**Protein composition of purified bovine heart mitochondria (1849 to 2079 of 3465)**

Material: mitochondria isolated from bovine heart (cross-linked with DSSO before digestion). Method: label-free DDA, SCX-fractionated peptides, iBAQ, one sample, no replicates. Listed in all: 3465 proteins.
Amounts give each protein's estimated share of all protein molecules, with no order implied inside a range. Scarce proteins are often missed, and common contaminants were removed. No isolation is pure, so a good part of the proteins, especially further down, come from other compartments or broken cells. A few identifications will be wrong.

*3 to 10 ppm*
gene	accession	protein
A0A3Q1LFQ2	A0A3Q1LFQ2	Uncharacterized protein
A0A3Q1M6F2	A0A3Q1M6F2	Uncharacterized protein
A2M	Q7SIH1	Alpha-2-macroglobulin
AARSD1	Q32LK1	Alanyl-tRNA editing protein Aarsd1
ABHD18	F1N673	Abhydrolase domain containing 18
ABRACL	Q3ZBN0	Costars family protein ABRACL
ADAM10	Q10741	Disintegrin and metalloproteinase domain-containing protein 10
AGFG1	Q2TA45	Arf-GAP domain and FG repeat-containing protein 1
AGPAT3	G5E5P6	1-acylglycerol-3-phosphate O-acyltransferase 3
AHCY	Q3MHL4	Adenosylhomocysteinase
ALCAM	Q9BH13	CD166 antigen
ANO10	F1MX70	Anoctamin
AP2A2	Q0VCK5	AP-2 complex subunit alpha-2
ARHGEF7	A0A3Q1M662	Rho guanine nucleotide exchange factor 7
ARL15	Q5EA19	ADP-ribosylation factor-like protein 15
ATG3	Q0VCL3	Ubiquitin-like-conjugating enzyme ATG3
ATP23	F1MY08	Mitochondrial inner membrane protease ATP23
BAG5	Q2TA08	BAG family molecular chaperone regulator 5
BNIP3L	Q3T013	BCL2/adenovirus E1B 19 kDa protein-interacting protein 3-like
BPNT2	Q2KJ53	Golgi-resident adenosine 3',5'-bisphosphate 3'-phosphatase
BRI3BP	A5PJF5	BRI3 binding protein
C17H12orf65	F1MLX1	Chromosome 17 C12orf65 homolog
C1QA	Q5E9E3	Complement C1q subcomponent subunit A
CACYBP	Q3T168	Calcyclin-binding protein
CALCRL	A6QP74	Calcitonin gene-related peptide type 1 receptor
CAPN1	Q27970	Calpain-1 catalytic subunit
CCT6A/CCT6B	Q3MHL7	T-complex protein 1 subunit zeta
CDK5RAP1	F6PX74	CDK5 regulatory subunit associated protein 1
CHCHD6	Q32L35	MICOS complex subunit MIC25
CHID1	Q5EAB4	Chitinase domain-containing protein 1
CLCC1	Q1LZF8	Chloride channel CLIC-like protein 1
CLU	P17697	Clusterin
COL6A6	F1MD40	Collagen type VI alpha 6 chain
COLEC12	A6QP79	Collectin-12
COMMD3	Q3SZ76	COMM domain-containing protein 3
COPB2	P35605	Coatomer subunit beta'
COX4I2	E1B8K7	Cytochrome c oxidase subunit 4I2
CPOX	E1BKY9	Coproporphyrinogen oxidase
CSNK2A1	P68399	Casein kinase II subunit alpha
CTSB	P07688	Cathepsin B
CTSW	F1MHV4	Cathepsin W
CYB561	P10897	Transmembrane ascorbate-dependent reductase CYB561
CYFIP1	E1BN47	Cytoplasmic FMR1-interacting protein
DBNL	A6H7G2	Drebrin-like protein
DECR2	Q3ZBW6	2,4-dienoyl-CoA reductase 2
DNAJA4	F1N6Q0	DnaJ heat shock protein family (Hsp40) member A4
EARS2	G3N260	Glutamyl-tRNA synthetase 2, mitochondrial
EFHD2	A5D7A0	EF-hand domain-containing protein D2
EIF2S1	P68102	Eukaryotic translation initiation factor 2 subunit 1
EIF3J	Q0VCU8	Eukaryotic translation initiation factor 3 subunit J
EIF3K	Q3T0V3	Eukaryotic translation initiation factor 3 subunit K
EIF4G1	A0A3Q1MNM7	Eukaryotic translation initiation factor 4 gamma 1
EIF6	Q9TU47	Eukaryotic translation initiation factor 6
EMC10	A1A4M2	ER membrane protein complex subunit 10
EMC3	Q3ZCB8	ER membrane protein complex subunit 3
EMC8	Q32KL5	ER membrane protein complex subunit 8
EMILIN2	A0A3Q1LL18	Elastin microfibril interfacer 2
EMILIN3	F1N2E4	Elastin microfibril interfacer 3
ERGIC3	Q5EAE0	Endoplasmic reticulum-Golgi intermediate compartment protein 3
FAM241B	A0A3S5ZPV1	Family with sequence similarity 241 member B
FAM98B	F1MH61	Family with sequence similarity 98 member B
FASTKD2	F1N1T6	FAST kinase domains 2
FKBP10	Q2HJ89	Peptidyl-prolyl cis-trans isomerase FKBP10
FKBP11	Q2YDL5	Peptidyl-prolyl cis-trans isomerase FKBP11
FKBP9	Q2KJC8	Peptidyl-prolyl cis-trans isomerase FKBP9
GFER	E1BF52	Sulfhydryl oxidase
GOLIM4	E1BAB5	Golgi integral membrane protein 4
GOLM2	A2VE10	Protein GOLM2
GOSR2	F1N652	Uncharacterized protein
GSDME	E1BFC3	Gasdermin E
GTPBP8	Q0P5E7	GTP-binding protein 8
HACD3	A7YY55	Very-long-chain (3R)-3-hydroxyacyl-CoA dehydratase 3
HMGB1	P10103	High mobility group protein B1
HNRNPR	A0A3Q1NB36	Heterogeneous nuclear ribonucleoprotein R
HNRNPUL2	E1BNQ9	Uncharacterized protein
HP1BP3	Q08DU9	Heterochromatin protein 1-binding protein 3
HPCAL1	P29105	Hippocalcin-like protein 1
IGFBP5	Q05717	Insulin-like growth factor-binding protein 5
IKBIP	A2VE53	Inhibitor of nuclear factor kappa-B kinase-interacting protein
JAM3	A7YW22	JAM3 protein
JPH1	G5E5B8	Junctophilin
KCNJ2	O19182	Inward rectifier potassium channel 2
KLHL31	G3N1Y0	Kelch like family member 31
KPNA1	A2VE08	Importin subunit alpha-5
LMF2	A1L504	Lipase maturation factor 2
LOC107131209	F1MVK1	Uncharacterized protein
LOC112445002	A0A3Q1ML81	17S U2 SnRNP complex component HTATSF1
LOC515570	F1MF76	Uncharacterized protein
LOC786948	A6QPI9	Peptidase S1 domain-containing protein
LPL	P11151	Lipoprotein lipase
MAP1S	A6QQ70	Microtubule-associated protein 1S
MAP2K6	Q5E9X2	Dual specificity mitogen-activated protein kinase kinase 6
MAPT	P29172	Microtubule-associated protein tau
MICU1	Q0IIL1	Calcium uptake protein 1, mitochondrial
MOB1B	Q0VCJ5	MOB kinase activator 1B
MOGS	E1B7U1	Uncharacterized protein
MRM3	E1BBM0	Mitochondrial rRNA methyltransferase 3
MRPL4	Q32PI6	Large ribosomal subunit protein uL4m
MSRB3	E1BMD3	Peptide-methionine (R)-S-oxide reductase
MTFMT	O77480	Methionyl-tRNA formyltransferase, mitochondrial
MTHFS	Q1RMT3	5-formyltetrahydrofolate cyclo-ligase
MYCBP	Q2TBP7	c-Myc-binding protein
MYLK	Q28824	Myosin light chain kinase, smooth muscle
MYO1B	A0A3Q1LV94	Myosin IB
MYO1D	Q17R14	Unconventional myosin-Id
MZT2	A5PJV8	Mitotic-spindle organizing protein 2
NCKAP1	A0A3Q1MWL3	NCK associated protein 1
NFIA	Q32LP5	Nuclear factor 1
NIBAN2	F1MD34	Family with sequence similarity 129 member B
NME6	F1MCI2	Nucleoside diphosphate kinase
NMRAL1	Q0VCN1	NmrA-like family domain-containing protein 1
NOA1	Q32LB9	Nitric oxide-associated protein 1
NPC1	A0A3Q1NDF8	NPC intracellular cholesterol transporter 1
P2RY2	F1MDI7	P2Y purinoceptor 2
PAFAH1B1	P43033	Platelet-activating factor acetylhydrolase IB subunit beta
PDCD10	Q0VCQ6	Programmed cell death 10
PDE3A	A0A3Q1M1E8	Phosphodiesterase
PDXK	Q0II59	Pyridoxal kinase
PEX14	A0A3Q1M4B1	Peroxisomal biogenesis factor 14
PGLS	Q2TBQ8	6-phosphogluconolactonase
PHTF2	A0A3Q1MNB7	Putative homeodomain transcription factor 2
PLBD1	Q9GL30	Phospholipase B-like 1
PLOD3	F1MET0	Procollagen-lysine,2-oxoglutarate 5-dioxygenase 3
PNPLA4	G3X777	Patatin like phospholipase domain containing 4
POLG	E1BDI3	DNA polymerase gamma, catalytic subunit
POLG2	Q0VC30	DNA polymerase subunit gamma-2
PPP1R13L	Q0VCZ5	Protein phosphatase 1 regulatory subunit 13 like
PPP2R5A	A2VDZ0	Serine/threonine-protein phosphatase 2A 56 kDa regulatory subunit
PSIP1	Q8MJG1	PC4 and SFRS1-interacting protein
PSMA6	Q2YDE4	Proteasome subunit alpha type-6
PSMB1	Q2TBX6	Proteasome subunit beta type-1
PSMC3	F1MWE0	Proteasome 26S subunit, ATPase 3
PSMC5	P62194	26S proteasome regulatory subunit 8
PSMD7	Q3ZBD0	26S proteasome non-ATPase regulatory subunit 7
PVR	A0A3Q1M4X8	Uncharacterized protein
PXN	A0A3Q1M1X1	Uncharacterized protein
PYCR2	Q17QJ7	Pyrroline-5-carboxylate reductase 2
Q2KIT0	Q2KIT0	Protein HP-20 homolog
RAB22A	F1MHP4	RAB22A, member RAS oncogene family
RAB33B	A4FUD7	RAB33B protein
RAB4B	F1MCK4	Uncharacterized protein
RARS1	A7YW98	Arginine--tRNA ligase, cytoplasmic
RBFA	E1BEK1	Ribosome binding factor A
RCSD1	Q3ZBT0	CapZ-interacting protein
RHOC	Q1RMJ6	Rho-related GTP-binding protein RhoC
RNASEH1	F1N2X2	Ribonuclease H1
RP2	A7Z024	Protein XRP2
RPRD1B	A6QLW3	RPRD1B protein
RPS20	Q3ZBH8	Small ribosomal subunit protein uS10
RUVBL2	Q2TBU9	RuvB-like 2
SACM1L	A6QL88	Phosphatidylinositol-3-phosphatase SAC1
SBDS	Q3SWZ6	Ribosome maturation protein SBDS
SCFD1	E1BG76	Sec1 family domain containing 1
SDHAF3	Q0P574	Succinate dehydrogenase assembly factor 3, mitochondrial
SEC31A	A0A3Q1N0N9	SEC31 homolog A, COPII coat complex component
SEMA7A	A0A3Q1NI92	Semaphorin 7A
SERINC1	Q3MHV9	Serine incorporator 1
SERINC3	A4FUZ5	Serine incorporator 3
SERPINA3-7	A2I7N3	Serpin A3-7
SFXN1	Q5E9M8	Sideroflexin-1
SH3BGR	F1MRQ7	SH3 domain binding glutamate rich protein
SMYD2	Q0P585	N-lysine methyltransferase SMYD2
SORBS3	A0A3Q1M0U3	Sorbin and SH3 domain containing 3
SRSF10	Q3ZBU5	RRM domain-containing protein
STARD7	A0A3Q1LZP9	StAR related lipid transfer domain containing 7
STUB1	E1B7G3	Uncharacterized protein
STX2	A0A3Q1MPD9	Syntaxin 2
STX5	Q08DB5	Syntaxin-5
STXBP3	A0A3Q1MWU8	Syntaxin binding protein 3
SUGCT	A6QQD0	LOC100125578 protein
TCAIM	E1BM88	T cell activation inhibitor, mitochondrial
TECR	Q3ZCD7	Very-long-chain enoyl-CoA reductase
TEFM	A6QPR9	Transcription elongation factor, mitochondrial
TFB2M	Q32LD4	Dimethyladenosine transferase 2, mitochondrial
THBD	P06579	Thrombomodulin
TJP1	F1N2D3	Tight junction protein 1
TK2	A0A3Q1MES5	dNK domain-containing protein
TMCC1	A0A3Q1LZB1	Transmembrane and coiled-coil domain family 1
TMEM106B	Q3ZC25	Transmembrane protein 106B
TMEM40	E1BEX2	Transmembrane protein 40
TMEM63A	A7MB88	Transmembrane protein 63A
TMOD2	E1BC32	Tropomodulin 2
TNNI1	G3MYN5	Troponin I1, slow skeletal type
TOPBP1	A0A3Q1LNB2	DNA topoisomerase II binding protein 1
TP53I11	Q0VCQ8	Tumor protein p53-inducible protein 11
TRIOBP	Q2KHZ0	TRIO and F-actin binding protein
TRNT1	Q1RML6	tRNA nucleotidyl transferase 1
TSPAN13	Q3ZBV0	Tetraspanin-13
TWF2	A2VDX0	TWF2 protein
UBIAD1	F1MQC8	UbiA prenyltransferase domain containing 1
UBQLN2	G5E628	Ubiquilin 2
UCHL3	Q2TBG8	Ubiquitin carboxyl-terminal hydrolase isozyme L3
UGGT1	E1B9R3	UDP-glucose glycoprotein glucosyltransferase 1
UNC45B	F1MFZ5	Unc-45 myosin chaperone B
USHBP1	Q08DY7	USH1 protein network component harmonin binding protein 1
USP14	Q0IIF7	Ubiquitin carboxyl-terminal hydrolase 14
VPS37B	A0A3Q1NLW9	VPS37 C-terminal domain-containing protein
WASHC1	A7Z063	WASH complex subunit 1
WASHC3	Q05B58	WASH complex subunit 3
YBX3	A0A3Q1M1B2	Y-box binding protein 3
ZC3H15	Q1RMM1	Zinc finger CCCH domain-containing protein 15
ZMPSTE24	E1BMF2	CAAX prenyl protease
ZYX	Q08DQ6	Zyxin

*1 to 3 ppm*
symbol	accession	protein
A0A3Q1NFY4	A0A3Q1NFY4	Uncharacterized protein
ABCF1	A0A3Q1NB13	ATP binding cassette subfamily F member 1
ADCK1	F1MYG8	AarF domain containing kinase 1
BOLA	F6RF06	Ig-like domain-containing protein
CD302	A8WH74	CD302 antigen
CDC42EP1	Q17QW1	Cdc42 effector protein 1
CDS2	A0JNC1	Phosphatidate cytidylyltransferase 2
DDX46	F1MX40	DEAD-box helicase 46
DHX9	Q28141	ATP-dependent RNA helicase A
DNAJB2	Q58DD3	DnaJ heat shock protein family (Hsp40) member B2
ENDOD1	A7YY77	ENDOD1 protein
FAM21A	F1MTG3	CAP-ZIP_m domain-containing protein
HDLBP	F1MT25	High density lipoprotein binding protein
HSPB7	A0A3Q1LP42	SHSP domain-containing protein
KPNA4	A0A3S5ZPE0	Importin subunit alpha
PSMB3	P33672	Proteasome subunit beta type-3
PTDSS2	A0A3Q1MFE2	Uncharacterized protein
RCC1L	E1BIS5	RCC1 like
RPL29	Q58DW3	Large ribosomal subunit protein eL29
RRAGA	Q3SX43	Ras-related GTP-binding protein A
ST3GAL1	A5D960	ST3 beta-galactoside alpha-2,3-sialyltransferase 1
TEX264	Q32L30	Testis expressed 264
THBS1	Q28178	Thrombospondin-1
TOR1AIP2	A5PKH0	TOR1AIP2 protein
U2AF1	A1A4K8	Splicing factor U2AF 35 kDa subunit
UBE2I	A6H744	UBIQUITIN_CONJUGAT_2 domain-containing protein
UBL3	Q2TA46	Ubiquitin-like protein 3
USE1	F6QDZ3	Uncharacterized protein